## FKBP2, Peptidylprolyl isomerase, Chlorocebus sabaeus [A0A0D9R3T9]

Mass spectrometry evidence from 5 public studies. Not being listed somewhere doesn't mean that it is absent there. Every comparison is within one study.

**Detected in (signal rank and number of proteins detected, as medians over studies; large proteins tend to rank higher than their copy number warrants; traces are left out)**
- COS-7 cells — #410 of 7900 (1 study)
- Vero E6 cells — #750 of 5100 (2 studies, 390 to 1100)
- Vero E6 cells (Chlorocebus sabaeus with Severe acute respiratory syndrome coronavirus 2) — #950 of 4300 (4 studies, 620 to 1200)